**Bacillus subtilis pyrP – Uracil permease**

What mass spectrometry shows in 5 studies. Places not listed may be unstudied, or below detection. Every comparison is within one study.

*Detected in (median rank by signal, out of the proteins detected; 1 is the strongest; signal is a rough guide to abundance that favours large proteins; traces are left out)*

- cultured cells	no. 1100 of 1700 (3 studies, 840 to 1400)
- pellicle biofilm	no. 1600 of 2500 (1 study)

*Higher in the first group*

- 60 min at 54 °C vs before heat shock, ymcA deletion [Bacillus subtilis cultures grown in LB medium at 37 °C]: 2.2× (n=3)
- ymcA deletion vs wild type, late exponential phase [Bacillus subtilis 168 cells grown in LB]: 2.1× (n=4)

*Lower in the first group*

- 75 g/L surfactin (10 min) vs untreated [Bacillus subtilis strain 168 (KM0) cells grown in mineral salt medium]: 1.5× (n=3)
- rsbRA and rsbS stop codons with other stressosome component deletions vs wild type, untreated [Bacillus subtilis PY79 cells with stop codons in rsbRA and rsbS and deletion of other stressosome components vs Bacillus subtilis PY79 wild-type cells]: 2.2× (n=3)
- transition phase vs late exponential phase, wild type [Bacillus subtilis 168 cells grown in LB]: 1.9× (n=4)
- transition phase vs late exponential phase, ymcA deletion [Bacillus subtilis 168 cells grown in LB]: 1.8× (n=4)
- transition phase vs late exponential phase, (p)ppGpp0 mutant [Bacillus subtilis 168 cells grown in LB]: 1.6× (n=4)
- 20 h vs 8 h of biofilm growth [pellicle biofilm of Bacillus subtilis NCIB 3610]: 2.9× (n=3)